Canis lupus PPP1CB, Serine/threonine-protein phosphatase

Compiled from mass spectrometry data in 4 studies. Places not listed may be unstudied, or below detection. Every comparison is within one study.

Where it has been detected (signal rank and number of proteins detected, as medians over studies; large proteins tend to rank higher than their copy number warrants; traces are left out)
- endothelial colony-forming cells [no. 480 of 7200 (1 study)]
- MDCK cells [no. 200 of 740 (1 study)]

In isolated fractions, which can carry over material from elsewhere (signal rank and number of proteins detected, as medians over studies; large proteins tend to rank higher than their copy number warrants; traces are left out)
- proximal colon, mucus [no. 510 of 3200 (1 study)]
- distal colon, mucus [no. 540 of 3600 (1 study)]
- cecum, mucus [no. 490 of 2700 (1 study)]
- ileum, mucus [no. 570 of 3100 (1 study)]
- jejunum, mucus [no. 630 of 3500 (1 study)]
- duodenum, mucus [no. 770 of 3300 (1 study)]

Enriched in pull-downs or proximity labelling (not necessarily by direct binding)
- Pals1-APEX2-EGFP with H2O2 (0 min) vs no-peroxide control [streptavidin pull-downs of APEX2 proximity-labelled proteins from MDCK-II cells]: 5.8× (n=3)